**Homo sapiens Insulin-like growth factor 1 receptor (IGF1R) (entries 1 to 185 of 370)**

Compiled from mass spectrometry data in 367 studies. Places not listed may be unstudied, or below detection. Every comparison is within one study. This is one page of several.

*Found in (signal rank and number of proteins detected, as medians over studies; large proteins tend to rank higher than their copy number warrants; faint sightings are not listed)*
- NCI-H1568 cells	no. 540 of 7200 (1 study)
- iPSC-derived neural cells	no. 1300 of 8300 (1 study)
- A549-hACE2 cells (Homo sapiens with Severe acute respiratory syndrome coronavirus 2)	no. 1300 of 6700 (1 study)
- A549-hACE2 cells	no. 1300 of 6700 (1 study)
- NCI-H292 cells	no. 1300 of 6000 (1 study)
- MCF7 and T47D cells	no. 1600 of 7400 (1 study)
- ARPE-19 cells	no. 1500 of 6600 (2 studies, 1500 to 1600)
- Kasumi-1 cells	no. 1300 of 4500 (1 study)
- SK-MEL-239 cells	no. 1400 of 4700 (1 study)
- embryoid bodies	no. 1800 of 7200 (1 study)
- iPSC-derived neuronal cells	no. 1900 of 7600 (1 study)
- soleus muscle	no. 1700 of 5800 (1 study)
- A549 cells (Homo sapiens with Simian adenovirus Y25 with Severe acute respiratory syndrome coronavirus 2)	no. 1800 of 6400 (1 study)
- prostate tumor orthograft (Homo sapiens with Mus musculus)	no. 1300 of 3100 (1 study)
- VL-17A cells	no. 1800 of 6100 (1 study)
- JJN-3 cells	no. 2100 of 8400 (1 study)
- KYSE-270 cells	no. 2200 of 8300 (1 study)
- N/TERT-1 keratinocytes	no. 2100 of 6900 (1 study)
- metastatic pancreatic ductal adenocarcinoma tumor	no. 2100 of 7000 (1 study)
- CHP-212 cells	no. 1100 of 1900 (1 study)
- iPSC-derived cardiac cells	no. 2200 of 6800 (1 study)
- HaCaT cells (Homo sapiens with Human alphaherpesvirus 1)	no. 2100 of 6600 (1 study)
- BT-20 cells	no. 2400 of 8100 (1 study)
- BE(2)-C cells	no. 2300 of 7400 (1 study)
- mesenchymal stem cells	no. 2200 of 6800 (1 study)
- occipital artery	no. 1800 of 4200 (1 study)
- D283 Med cells	no. 2700 of 9600 (1 study)
- urothelial cells	no. 2400 of 7500 (1 study)
- iPSC-derived astrocytes (Homo sapiens with JC polyomavirus)	no. 2400 of 7600 (1 study)
- COR-L24 cells	no. 2600 of 8500 (1 study)
- urothelial cells (Homo sapiens with BK polyomavirus)	no. 2400 of 7500 (1 study)
- iPSC-derived dopaminergic neurons	no. 2700 of 8800 (1 study)
- iPSC-derived cardioids	no. 2000 of 4600 (1 study)
- NLF cells	no. 1700 of 3600 (1 study)
- NCI-H929 cells	no. 2700 of 8500 (1 study)
- KM12C cells	no. 2400 of 6800 (1 study)
- astrocytes (Homo sapiens with Human immunodeficiency virus 1 with Severe acute respiratory syndrome coronavirus 2)	no. 2200 of 5600 (1 study)
- T-REx-293 cells	no. 2800 of 8900 (1 study)
- temporal artery	no. 2000 of 4200 (1 study)
- proximal tubular epithelial cells	no. 2400 of 6400 (1 study)
- NCI-H838 cells	no. 1800 of 3100 (1 study)
- SaOS-2 cells	no. 2600 of 7000 (1 study)
- A673 cells	no. 2500 of 6300 (1 study)
- prefrontal cortex	no. 2900 of 8500 (1 study)
- renal proximal tubular epithelial cells	no. 2800 of 7500 (1 study)
- astrocytes (Homo sapiens with Severe acute respiratory syndrome coronavirus 2)	no. 2400 of 5600 (1 study)
- SW480 cells	no. 2800 of 6900 (3 studies, 1200 to 3600)
- neural stem cells	no. 3000 of 8400 (2 studies, 2100 to 4000)
- A549 cells	no. 2800 of 7100 (20 studies, middle half 2600 to 4000)
- UPMM2 cells	no. 1900 of 3000 (1 study)
- renal proximal tubular epithelial cells (Homo sapiens with BK polyomavirus)	no. 3000 of 7500 (1 study)
- SK-N-BE(2) cells	no. 2800 of 6600 (2 studies, 2600 to 3000)
- 293T cells	no. 3000 of 7600 (1 study)
- T47D cells	no. 2400 of 4700 (2 studies, 1500 to 3200)
- embryonic stem cells	no. 3100 of 8000 (4 studies, 2200 to 5500)
- A549 cells (Homo sapiens with Influenza B virus)	no. 2500 of 5300 (1 study)
- head and neck squamous cell carcinoma tumor	no. 3400 of 9200 (1 study)
- 22Rv1 cells	no. 3000 of 7300 (1 study)
- KM12SM cells	no. 2900 of 6700 (1 study)
- 293T cells (Homo sapiens with Severe acute respiratory syndrome coronavirus 2)	no. 3100 of 7600 (1 study)
- foreskin fibroblasts	no. 3000 of 7200 (1 study)
- A549-ACE2 cells (Homo sapiens with Severe acute respiratory syndrome coronavirus 2)	no. 2800 of 6000 (2 studies, 2000 to 3500)
- MCF-7 cells	no. 2500 of 5000 (25 studies, middle half 1800 to 3100)
- astrocytes	no. 2700 of 5600 (1 study)
- fibroblasts (Homo sapiens with Murine respirovirus)	no. 3100 of 7300 (1 study)
- bronchial epithelial cells	no. 2700 of 5500 (1 study)
- medulloblastoma	no. 3300 of 8200 (1 study)
- A549 cells (Homo sapiens with Influenza A virus)	no. 3400 of 8600 (3 studies, 700 to 5800)
- medulloblastoma tumor	no. 3400 of 8300 (1 study)
- induced neurons	no. 3300 of 7600 (3 studies, 2700 to 4100)
- kidney cortex	no. 3000 of 6200 (1 study)
- cortical organoids	no. 2600 of 4800 (1 study)
- cerebral organoids	no. 3200 of 7200 (4 studies, 2300 to 4400)
- A549 cells (Homo sapiens with Human adenovirus C serotype 5)	no. 2900 of 5600 (1 study)
- A549-ACE2 cells	no. 3000 of 6000 (2 studies, 2000 to 3900)
- HaCaT cells	no. 3500 of 8400 (3 studies, 2200 to 5200)
- bronchial epithelial cells (Homo sapiens with Severe acute respiratory syndrome coronavirus 2)	no. 2800 of 5400 (1 study)
- placenta barrier model	no. 3300 of 7000 (1 study)
- granulosa cells	no. 2600 of 4600 (3 studies, 2300 to 2800)
- bronchial epithelial cells (Homo sapiens with Severe acute respiratory syndrome-related coronavirus)	no. 2900 of 5400 (1 study)
- iPSC-derived cardiomyocytes	no. 3700 of 8600 (2 studies, 3600 to 3700)
- HLE-B3 cells	no. 2700 of 4600 (1 study)
- neural progenitor cells	no. 3400 of 7500 (2 studies, 3400 to 3500)
- fibroblasts	no. 3400 of 7000 (2 studies, 3000 to 3800)
- SK-MEL-28 cells	no. 4200 of 11000 (1 study)
- Caco-2 cells	no. 3500 of 7400 (1 study)
- Flp-In T-REx 293 cells	no. 3700 of 8300 (1 study)
- Caco-2 cells (Homo sapiens with Severe acute respiratory syndrome coronavirus 2)	no. 3500 of 7400 (1 study)
- 451Lu cells	no. 2600 of 4000 (1 study)
- HEK293A cells	no. 2700 of 4400 (1 study)
- HepG2 cells	no. 3600 of 7800 (10 studies, middle half 2900 to 4400)
- valve interstitial cells	no. 3600 of 7600 (1 study)
- U2OS cells	no. 3700 of 7800 (6 studies, 890 to 5200)
- iPSC-derived astrocytes	no. 3500 of 6900 (3 studies, 3400 to 4700)
- blood neutrophils	no. 3000 of 5000 (1 study)
- HT-29 cells	no. 4000 of 9100 (3 studies, 3100 to 5500)
- K029A cells	no. 3400 of 6600 (1 study)
- induced hepatocytes	no. 3300 of 5900 (1 study)
- PEO1 cells	no. 3400 of 6300 (1 study)
- fibroblasts (Homo sapiens with Human betaherpesvirus 5)	no. 3600 of 6900 (1 study)
- organotypic epidermis	no. 3600 of 6700 (1 study)
- pluripotent stem cell-derived neurons	no. 2800 of 4100 (1 study)
- SCaBER cells	no. 3200 of 5400 (1 study)
- cardiac organoids	no. 3600 of 6600 (1 study)
- HEK293 cells	no. 3800 of 7200 (20 studies, middle half 2900 to 4100)
- 1321N1 cells	no. 4600 of 11000 (1 study)
- Calu-3 cells	no. 3800 of 7400 (2 studies, 2800 to 4900)
- LPS141 cells	no. 3700 of 6600 (1 study)
- MIA PaCa-2 cells	no. 3900 of 7300 (2 studies, 3200 to 4600)
- liver	no. 3100 of 4600 (1 study)
- Ewing sarcoma cells	no. 3900 of 7300 (1 study)
- SH-SY5Y cells	no. 4100 of 8000 (10 studies, middle half 2400 to 5000)
- exocrine pancreas	no. 3800 of 6700 (1 study)
- lentoid bodies	no. 4300 of 8700 (1 study)
- heart	no. 3000 of 4400 (1 study)
- Huh7 cells (Homo sapiens with Severe acute respiratory syndrome coronavirus 2)	no. 4000 of 7600 (1 study)
- retinal pigment epithelium	no. 3900 of 7100 (1 study)
- Huh7 cells	no. 4000 of 7500 (6 studies, 2500 to 6200)
- SU.86.86 cells	no. 4200 of 7900 (1 study)
- LM2 cells	no. 4000 of 7100 (1 study)
- brain organoids (Homo sapiens with Oropouche virus)	no. 3400 of 5200 (1 study)
- MDA-MB-231 cells	no. 3800 of 6400 (3 studies, 3200 to 4300)
- LS180 cells	no. 4900 of 11000 (1 study)
- umbilical vein endothelial cells	no. 3800 of 6500 (1 study)
- A375 cells	no. 3900 of 6500 (6 studies, 3000 to 4200)
- A549-ACE2 cells (Homo sapiens with Severe acute respiratory syndrome-related coronavirus)	no. 3600 of 5700 (1 study)
- HCCLM3 cells	no. 3700 of 5800 (1 study)
- HAP1 cells	no. 4000 of 7100 (2 studies, 3500 to 4600)
- HEK293T cells	no. 4100 of 7100 (14 studies, middle half 3600 to 4600)
- colorectal tumor	no. 4800 of 10000 (1 study)
- gastric cancer cell lines	no. 4200 of 7500 (1 study)
- midbrain organoids	no. 3900 of 6300 (1 study)
- HFFF-TERT fibroblasts (Homo sapiens with human cytomegalovirus)	no. 4200 of 7300 (1 study)
- U251 cells	no. 3600 of 5400 (1 study)
- HL-60 cells	no. 3800 of 5900 (1 study)
- iPSC-derived neurons	no. 4500 of 8100 (3 studies, 3900 to 5400)
- Panc-1 cells	no. 3800 of 5900 (3 studies, 2800 to 3900)
- kidney tubular epithelial cells	no. 4800 of 9200 (1 study)
- QBI-293 cells	no. 4200 of 7000 (1 study)
- blood outgrowth endothelial cells	no. 4600 of 8300 (1 study)
- MCF10A cells	no. 4300 of 7400 (3 studies, 3600 to 5700)
- pancreatic islets	no. 4200 of 6900 (1 study)
- OECM-1 cells	no. 4100 of 6700 (1 study)
- SK-N-BE(2) cells (Homo sapiens with Human alphaherpesvirus 3)	no. 3800 of 5600 (1 study)
- blastocyst	no. 3800 of 5800 (1 study)
- KCNR cells	no. 4700 of 8700 (1 study)
- mesangial cells	no. 4200 of 6800 (1 study)
- HEL cells	no. 3800 of 5500 (1 study)
- tumor	no. 4100 of 6200 (1 study)
- DU145 cells	no. 4100 of 6200 (2 studies, 3800 to 4300)
- luminal progenitor cells	no. 3900 of 5800 (1 study)
- Jurkat cells	no. 4500 of 7700 (1 study)
- breast tumor	no. 3900 of 5700 (2 studies, 3200 to 4600)
- WM239A cells	no. 4400 of 7200 (1 study)
- HT-1080 cells	no. 4800 of 8500 (2 studies, 4800 to 4900)
- iPSC-derived midbrain dopaminergic neurons	no. 4300 of 6800 (2 studies)
- SK-MEL-2 cells	no. 4300 of 6600 (1 study)
- pancreas	no. 4100 of 6200 (1 study)
- KBM-7 cells	no. 4600 of 7500 (1 study)
- mammary xenograft tumor (Homo sapiens with Mus musculus)	no. 4700 of 8100 (1 study)
- aortic endothelial cells	no. 4900 of 8600 (1 study)
- cultured cancer cells	no. 4800 of 8300 (1 study)
- induced pluripotent stem cells	no. 4700 of 7800 (12 studies, middle half 3500 to 5000)
- MEL202 R625G-DEG cells	no. 4700 of 7900 (1 study)
- germinal vesicle oocytes	no. 4200 of 6000 (1 study)
- HCT116 cells	no. 5300 of 9900 (2 studies, 4500 to 6200)
- DAOY cells	no. 4500 of 7000 (1 study)
- MM.1S cells	no. 4900 of 8300 (1 study)
- Ishikawa cells	no. 4400 of 6800 (1 study)
- ovarian tumor	no. 4500 of 6800 (2 studies, 4100 to 4800)
- SW620 cells	no. 4500 of 6800 (1 study)
- HUVEC	no. 5200 of 8900 (2 studies, 4400 to 6000)
- thoracic aorta	no. 4500 of 6800 (1 study)
- NB1 cells	no. 5000 of 8300 (2 studies, 4100 to 5900)
- Calu-3 cells (Homo sapiens with Severe acute respiratory syndrome coronavirus 2)	no. 4800 of 7400 (3 studies, 3000 to 4800)
- MDA-MB-468 cells	no. 5800 of 11000 (1 study)
- endothelial colony forming cells	no. 5100 of 8300 (1 study)
- K562 cells	no. 5200 of 8300 (2 studies, 4400 to 5900)
- liver endothelial cells	no. 5200 of 8400 (1 study)
- dermal fibroblasts	no. 4900 of 7200 (2 studies, 4000 to 5700)
- BT-549 cells	no. 4900 of 7200 (2 studies, 4600 to 5200)
- NALM-6 cells	no. 5200 of 8100 (1 study)
- lymphoma cell lines	no. 5500 of 9100 (1 study)
- glioblastoma cells	no. 5400 of 8700 (2 studies, 4100 to 6700)
- lung endothelial cells	no. 5300 of 8500 (1 study)